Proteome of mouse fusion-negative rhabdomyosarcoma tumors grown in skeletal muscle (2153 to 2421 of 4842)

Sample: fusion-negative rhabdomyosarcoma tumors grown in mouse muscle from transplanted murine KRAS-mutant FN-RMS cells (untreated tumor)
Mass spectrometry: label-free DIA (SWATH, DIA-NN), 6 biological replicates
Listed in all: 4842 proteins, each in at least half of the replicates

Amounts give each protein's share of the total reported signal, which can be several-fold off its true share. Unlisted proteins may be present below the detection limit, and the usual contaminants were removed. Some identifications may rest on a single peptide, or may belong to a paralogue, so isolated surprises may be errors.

Mcts1 (Malignant T-cell-amplified sequence 1): 78 ppm; Sms (Spermine synthase): 78 ppm; Apod (Apolipoprotein D): 78 ppm, found in 5 of 6; Lcn2 (Neutrophil gelatinase-associated lipocalin): 78 ppm; Atp6v0d1 (V-type proton ATPase subunit d 1): 78 ppm; Eml4 (Echinoderm microtubule-associated protein-like 4): 78 ppm; Cops5 (COP9 signalosome complex subunit 5): 78 ppm; Grb2 (Growth factor receptor-bound protein 2): 78 ppm; Ilkap (Integrin-linked kinase-associated serine/threonine phosphatase 2C): 78 ppm; Psmg1 (Proteasome assembly chaperone 1): 77 ppm; Ebp (3-beta-hydroxysteroid-Delta(8),Delta(7)-isomerase): 77 ppm; Sh3pxd2b (SH3 and PX domain-containing protein 2B): 77 ppm; Naa25 (N-alpha-acetyltransferase 25, NatB auxiliary subunit): 77 ppm; Abcf3 (ATP-binding cassette sub-family F member 3): 77 ppm.
Kctd12 (BTB/POZ domain-containing protein KCTD12): 77 ppm; Exosc8 (Exosome complex component RRP43): 77 ppm; L3hypdh (Trans-L-3-hydroxyproline dehydratase): 77 ppm; Sec16a (Protein transport protein Sec16A): 77 ppm; Ctnnb1 (Catenin beta-1): 77 ppm; Cybb (NADPH oxidase 2): 77 ppm; Trappc3 (Trafficking protein particle complex subunit 3): 77 ppm; Soat1 (Sterol O-acyltransferase 1): 77 ppm; Dcps (m7GpppX diphosphatase): 76 ppm; Chmp2a (Charged multivesicular body protein 2a): 76 ppm; Rbp1 (Retinol-binding protein 1): 76 ppm; Atp6v1g1 (V-type proton ATPase subunit G 1): 76 ppm; Zc3h14 (Zinc finger CCCH domain-containing protein 14): 76 ppm; Hnrnpul1 (Heterogeneous nuclear ribonucleoprotein U-like protein 1): 76 ppm.
Itga1 (Integrin alpha-1): 76 ppm; Ptbp3 (Polypyrimidine tract-binding protein 3): 76 ppm; Golga5 (Golgin subfamily A member 5): 76 ppm; Dapk3 (Death-associated protein kinase 3): 76 ppm, found in 5 of 6; Ndufa12 (NADH dehydrogenase [ubiquinone] 1 alpha subcomplex subunit 12): 76 ppm; Dido1 (Death-inducer obliterator 1): 76 ppm; Urod (Uroporphyrinogen decarboxylase): 76 ppm; Plin2 (Perilipin-2): 76 ppm; Esyt2 (Extended synaptotagmin-2): 76 ppm; Msh6 (DNA mismatch repair protein Msh6): 76 ppm; Iqgap2 (Ras GTPase-activating-like protein IQGAP2): 76 ppm; Arhgef2 (Rho guanine nucleotide exchange factor 2): 76 ppm; Ccdc47 (PAT complex subunit CCDC47): 76 ppm; Irgm2 (Immunity-related GTPase family M protein 2): 75 ppm, found in 5 of 6.
Trmt6 (tRNA (adenine(58)-N(1))-methyltransferase non-catalytic subunit TRM6): 75 ppm; Grb10 (Growth factor receptor-bound protein 10): 75 ppm; Upp1 (Uridine phosphorylase 1): 75 ppm; Ppme1 (Protein phosphatase methylesterase 1): 75 ppm; Stau1 (Double-stranded RNA-binding protein Staufen homolog 1): 75 ppm; Ppp4r3a (Serine/threonine-protein phosphatase 4 regulatory subunit 3A): 75 ppm; Nup54 (Nuclear pore complex protein Nup54): 75 ppm; Epha2 (Ephrin type-A receptor 2): 75 ppm; S100a13 (Protein S100-A13): 75 ppm; Mtx1 (Metaxin-1): 75 ppm; Snrpc (U1 small nuclear ribonucleoprotein C): 75 ppm; Septin8 (Septin-8): 75 ppm; Lsm3 (U6 snRNA-associated Sm-like protein LSm3): 75 ppm; Mtnd4 (NADH-ubiquinone oxidoreductase chain 4): 75 ppm.
Myo1b (Unconventional myosin-Ib): 75 ppm; Pakap (PALM2-AKAP2 fusion protein): 75 ppm; Kpna2 (Importin subunit alpha-1): 75 ppm; Utrn (Utrophin): 75 ppm; Elmo2 (Engulfment and cell motility protein 2): 75 ppm; Pxdn (Peroxidasin homolog): 75 ppm; Nucb2 (Nucleobindin-2): 75 ppm; Ifi35 (Interferon-induced 35 kDa protein homolog): 75 ppm; Eif4g3 (Eukaryotic translation initiation factor 4 gamma 3): 75 ppm; Glrx (Glutaredoxin-1): 75 ppm; Bcat2 (Branched-chain-amino-acid aminotransferase, mitochondrial): 75 ppm; Vrk2 (Serine/threonine-protein kinase VRK2): 75 ppm, found in 5 of 6; Agfg1 (Arf-GAP domain and FG repeat-containing protein 1): 75 ppm; Fbln5 (Fibulin-5): 75 ppm.
Tsfm (Elongation factor Ts, mitochondrial): 74 ppm; Hacd2 (Very-long-chain (3R)-3-hydroxyacyl-CoA dehydratase 2): 74 ppm; Myo1e (Unconventional myosin-Ie): 74 ppm; Ube2o ((E3-independent) E2 ubiquitin-conjugating enzyme UBE2O): 74 ppm; Son (Protein SON): 74 ppm; Prkar2b (cAMP-dependent protein kinase type II-beta regulatory subunit): 74 ppm; Acap2 (Arf-GAP with coiled-coil, ANK repeat and PH domain-containing protein 2): 74 ppm; Cyp51a1 (Lanosterol 14-alpha demethylase): 74 ppm; Bak1 (Bcl-2 homologous antagonist/killer): 74 ppm; Ago2 (Protein argonaute-2): 74 ppm; Exosc7 (Exosome complex exonuclease RRP42): 74 ppm; Wapl (Wings apart-like protein homolog): 74 ppm, found in 5 of 6; Atl3 (Atlastin-3): 74 ppm; Itih2 (Inter-alpha-trypsin inhibitor heavy chain H2): 74 ppm.
Lpcat3 (Lysophospholipid acyltransferase 5): 74 ppm; Nudt14 (Uridine diphosphate glucose pyrophosphatase NUDT14): 74 ppm; Q8WUR0 (Protein C19orf12 homolog): 73 ppm; Ogn (Mimecan): 73 ppm; Mta1 (Metastasis-associated protein MTA1): 73 ppm; Ethe1 (Persulfide dioxygenase ETHE1, mitochondrial): 73 ppm; Septin6 (Septin-6): 73 ppm; Cept1 (Choline/ethanolaminephosphotransferase 1): 73 ppm; Col1a2 (Collagen alpha-2(I) chain): 73 ppm; C4b (Complement C4-B): 73 ppm; Mon2 (Protein MON2 homolog): 73 ppm; Bccip (BRCA2 and CDKN1A-interacting protein): 73 ppm; Clns1a (Methylosome subunit pICln): 73 ppm; Vta1 (Vacuolar protein sorting-associated protein VTA1 homolog): 73 ppm.
Ppp5c (Serine/threonine-protein phosphatase 5): 73 ppm; Tm9sf2 (Transmembrane 9 superfamily member 2): 73 ppm; Ighg2b (Immunoglobulin heavy constant gamma 2B): 73 ppm; Col4a2 (Collagen alpha-2(IV) chain): 73 ppm; Mpp1 (55 kDa erythrocyte membrane protein): 73 ppm; Arpin (Arpin): 73 ppm; Ppp1r10 (Serine/threonine-protein phosphatase 1 regulatory subunit 10): 73 ppm; Myh2 (Myosin-2): 73 ppm, found in 3 of 6; Rrp12 (RRP12-like protein): 73 ppm, found in 5 of 6; Gzmb (Granzyme B(G,H)): 73 ppm, found in 5 of 6; Bag2 (BAG family molecular chaperone regulator 2): 73 ppm; Ecpas (Proteasome adapter and scaffold protein ECM29): 73 ppm; Rfc5 (Replication factor C subunit 5): 73 ppm; Dnajb11 (DnaJ homolog subfamily B member 11): 73 ppm.
Syne3 (Nesprin-3): 72 ppm; Nek9 (Serine/threonine-protein kinase Nek9): 72 ppm; Mlf2 (Myeloid leukemia factor 2): 72 ppm; Cd14 (Monocyte differentiation antigen CD14): 72 ppm; Mtrex (Exosome RNA helicase MTR4): 72 ppm; Emc2 (ER membrane protein complex subunit 2): 72 ppm; Pdlim4 (PDZ and LIM domain protein 4): 72 ppm; Mapk14 (Mitogen-activated protein kinase 14): 72 ppm; Cdkn2aip (CDKN2A-interacting protein): 72 ppm; Sephs1 (Selenide, water dikinase 1): 72 ppm; Glul (Glutamine synthetase): 72 ppm; Svil (Supervillin): 72 ppm; Polr1g (DNA-directed RNA polymerase I subunit RPA34): 72 ppm, found in 5 of 6; Ca13 (Carbonic anhydrase 13): 72 ppm.
Sec24c (Sec24 related gene family, member C (S. cerevisiae)): 72 ppm; Specc1 (Cytospin-B): 72 ppm; Smap (Small acidic protein): 72 ppm; Pin1 (Peptidyl-prolyl cis-trans isomerase NIMA-interacting 1): 72 ppm; Raver1 (Ribonucleoprotein PTB-binding 1): 72 ppm; Rpp30 (Ribonuclease P protein subunit p30): 72 ppm; Ckap5 (Cytoskeleton-associated protein 5): 72 ppm; Itih1 (Inter-alpha-trypsin inhibitor heavy chain H1): 72 ppm; Map3k20 (Mitogen-activated protein kinase kinase kinase 20): 72 ppm; Cdk2 (Cyclin-dependent kinase 2): 72 ppm; Ncbp3 (Nuclear cap-binding protein subunit 3): 72 ppm, found in 3 of 6; Adh7 (All-trans-retinol dehydrogenase [NAD(+)] ADH7): 72 ppm; Usp24 (Ubiquitin carboxyl-terminal hydrolase 24): 72 ppm; Cmtr1 (Cap-specific mRNA (nucleoside-2'-O-)-methyltransferase 1): 72 ppm.
Rbm12 (RNA-binding protein 12): 72 ppm; Yipf4 (Protein YIPF4): 72 ppm; Ntmt1 (N-terminal Xaa-Pro-Lys N-methyltransferase 1): 72 ppm; Ighg2c (Immunoglobulin heavy constant gamma 2C): 71 ppm; Mrps5 (Small ribosomal subunit protein uS5m): 71 ppm; Ubl7 (Ubiquitin-like protein 7): 71 ppm; Aspscr1 (Tether containing UBX domain for GLUT4): 71 ppm; Git1 (ARF GTPase-activating protein GIT1): 71 ppm; Ublcp1 (Ubiquitin-like domain-containing CTD phosphatase 1): 71 ppm; Ak3 (GTP:AMP phosphotransferase AK3, mitochondrial): 71 ppm; Stat2 (Signal transducer and activator of transcription 2): 71 ppm; Nup88 (Nuclear pore complex protein Nup88): 71 ppm; Rnmt (mRNA cap guanine-N(7) methyltransferase): 71 ppm; Mettl26 (Methyltransferase-like 26): 71 ppm, found in 5 of 6.
Zc3hc1 (Zinc finger C3HC-type protein 1): 71 ppm; Pkn1 (Serine/threonine-protein kinase N1): 71 ppm; Msmo1 (Methylsterol monooxygenase 1): 71 ppm; Dcun1d1 (DCN1-like protein 1): 71 ppm; Ddi2 (Protein DDI1 homolog 2): 71 ppm; Farp1 (FERM, ARHGEF and pleckstrin domain-containing protein 1): 71 ppm; Tap2 (Antigen peptide transporter 2): 71 ppm; Mpz (Myelin protein P0): 71 ppm, found in 5 of 6; Pnkp (Bifunctional polynucleotide phosphatase/kinase): 71 ppm; Isyna1 (Inositol-3-phosphate synthase 1): 71 ppm; Ncapg (Non-SMC condensin I complex, subunit G): 71 ppm; Dtd2 (D-aminoacyl-tRNA deacylase 2): 71 ppm; Cd81 (CD81 antigen): 70 ppm; Fbn2 (Fibrillin-2): 70 ppm.
Cdipt (CDP-diacylglycerol--inositol 3-phosphatidyltransferase): 70 ppm; Eps15 (Epidermal growth factor receptor substrate 15): 70 ppm; Cryz (Quinone oxidoreductase): 70 ppm; Nfs1 (Cysteine desulfurase): 70 ppm; Mgp (Matrix Gla protein): 70 ppm, found in 5 of 6; Glipr2 (Golgi-associated plant pathogenesis-related protein 1): 70 ppm; Rabggta (Geranylgeranyl transferase type-2 subunit alpha): 70 ppm; Ncbp1 (Nuclear cap-binding protein subunit 1): 70 ppm; Ptgr1 (Prostaglandin reductase 1): 70 ppm; Hibadh (3-hydroxyisobutyrate dehydrogenase, mitochondrial): 70 ppm; Cdk11b (Cyclin-dependent kinase 11B): 70 ppm; Kank2 (KN motif and ankyrin repeat domain-containing protein 2): 70 ppm; Rraga (Ras-related GTP-binding protein A): 70 ppm; Lpcat1 (Lysophosphatidylcholine acyltransferase 1): 70 ppm.
Cnpy4 (Protein canopy homolog 4): 70 ppm; Acadvl (Very long-chain specific acyl-CoA dehydrogenase, mitochondrial): 70 ppm; Nup155 (Nuclear pore complex protein Nup155): 70 ppm; Pelp1 (Proline-, glutamic acid- and leucine-rich protein 1): 70 ppm; Emd (Emerin): 70 ppm; Klc2 (Kinesin light chain 2): 70 ppm; P06344 (H-2 class II histocompatibility antigen, A-U beta chain): 69 ppm; Stx5 (Syntaxin-5): 69 ppm; Pop4 (Ribonuclease P protein subunit p29): 69 ppm, found in 5 of 6; Nup37 (Nucleoporin Nup37): 69 ppm; Rbm17 (Splicing factor 45): 69 ppm; Dbnl (Drebrin-like protein): 69 ppm; Spag7 (Sperm-associated antigen 7): 69 ppm; Pum2 (Pumilio homolog 2): 69 ppm.
Xpo4 (Exportin-4): 69 ppm; Rfc2 (Replication factor C subunit 2): 69 ppm; Trex1 (Three-prime repair exonuclease 1): 69 ppm; Dimt1 (Dimethyladenosine transferase): 69 ppm; Rnf7 (RING-box protein 2): 69 ppm; Arpc5l (Actin-related protein 2/3 complex subunit 5-like protein): 69 ppm; Rrp9 (U3 small nucleolar RNA-interacting protein 2): 69 ppm; Rps6ka1 (Ribosomal protein S6 kinase alpha-1): 69 ppm; Pdcd5 (Programmed cell death protein 5): 69 ppm; Vps26b (Vacuolar protein sorting-associated protein 26B): 69 ppm; Rock2 (Rho-associated protein kinase 2): 68 ppm; Lancl1 (Glutathione S-transferase LANCL1): 68 ppm; Ndc1 (Nucleoporin NDC1): 68 ppm, found in 5 of 6; Ndufs5 (NADH dehydrogenase [ubiquinone] iron-sulfur protein 5): 68 ppm.
Galnt7 (N-acetylgalactosaminyltransferase 7): 68 ppm; Fmr1 (Fragile X messenger ribonucleoprotein 1): 68 ppm; Bcas2 (Pre-mRNA-splicing factor SPF27): 68 ppm; Cpt1b (Carnitine O-palmitoyltransferase 1, muscle isoform): 68 ppm, found in 5 of 6; Dnajb1 (DnaJ homolog subfamily B member 1): 68 ppm; Plac8 (Placenta-specific gene 8 protein): 68 ppm; Hgsnat (Heparan-alpha-glucosaminide N-acetyltransferase): 68 ppm; Adh1 (Alcohol dehydrogenase 1): 68 ppm; P3h4 (Endoplasmic reticulum protein SC65): 68 ppm; Alg5 (Dolichyl-phosphate beta-glucosyltransferase): 68 ppm; Maged2 (MAGE family member D2): 68 ppm; Rbms1 (RNA-binding motif, single-stranded-interacting protein 1): 67 ppm; Ube2v1 (Ubiquitin-conjugating enzyme E2 variant 1): 67 ppm; Llgl1 (Lethal(2) giant larvae protein homolog 1): 67 ppm.
Slc5a3 (Sodium/myo-inositol cotransporter): 67 ppm; Stxbp3 (Syntaxin-binding protein 3): 67 ppm; Nfkb1 (Nuclear factor NF-kappa-B p105 subunit): 67 ppm; Acsl3 (Fatty acid CoA ligase Acsl3): 67 ppm; Fadd (FAS-associated death domain protein): 67 ppm; Smyd5 (Protein-lysine N-trimethyltransferase SMYD5): 67 ppm; Camk2g (Calcium/calmodulin-dependent protein kinase type II subunit gamma): 67 ppm; Stx7 (Syntaxin-7): 67 ppm; Strn3 (Striatin-3): 67 ppm; Dlk1 (Protein delta homolog 1): 67 ppm; Pelo (Protein pelota homolog): 67 ppm; Ppp2r1b (Serine/threonine-protein phosphatase 2A 65 kDa regulatory subunit A beta isoform): 67 ppm; Etfdh (Electron transfer flavoprotein-ubiquinone oxidoreductase, mitochondrial): 67 ppm; Sap130 (Histone deacetylase complex subunit SAP130): 67 ppm, found in 4 of 6.
Hsd17b8 ((3R)-3-hydroxyacyl-CoA dehydrogenase): 67 ppm; Appl1 (DCC-interacting protein 13-alpha): 67 ppm; Mre11 (Double-strand break repair protein MRE11): 67 ppm; Nln (Neurolysin, mitochondrial): 67 ppm; Ctnnd1 (Catenin delta-1): 67 ppm; Dhx58 (ATP-dependent RNA helicase DHX58): 66 ppm; Ppp1r2 (Protein phosphatase inhibitor 2): 66 ppm; Kif2a (Kinesin-like protein KIF2A): 66 ppm; Lamtor1 (Ragulator complex protein LAMTOR1): 66 ppm; Ndufa7 (NADH dehydrogenase [ubiquinone] 1 alpha subcomplex subunit 7): 66 ppm; Cspg4 (Chondroitin sulfate proteoglycan 4): 66 ppm; Ttc38 (Tetratricopeptide repeat protein 38): 66 ppm; Nptn (Neuroplastin): 66 ppm; Timm44 (Mitochondrial import inner membrane translocase subunit TIM44): 66 ppm.
Czib (CXXC motif containing zinc binding protein): 66 ppm; Sf3a2 (Splicing factor 3A subunit 2): 66 ppm; Fryl (FRY like transcription coactivator): 66 ppm; Parp1 (Poly [ADP-ribose] polymerase 1): 66 ppm; Yap1 (Transcriptional coactivator YAP1): 66 ppm; Chtop (Chromatin target of PRMT1 protein): 66 ppm; Slc1a5 (Neutral amino acid transporter B(0)): 66 ppm; Nmi (N-myc-interactor): 66 ppm; Ints3 (Integrator complex subunit 3): 66 ppm; Ppfibp1 (Liprin-beta-1): 66 ppm; Fam114a1 (Protein Noxp20): 65 ppm; Adss1 (Adenylosuccinate synthetase isozyme 1): 65 ppm; Elp5 (Elongator complex protein 5): 65 ppm; Ubxn7 (UBX domain-containing protein 7): 65 ppm.
Clasp1 (CLIP-associating protein 1): 65 ppm; Lin7c (Protein lin-7 homolog C): 65 ppm; Slc7a5 (Large neutral amino acids transporter small subunit 1): 65 ppm.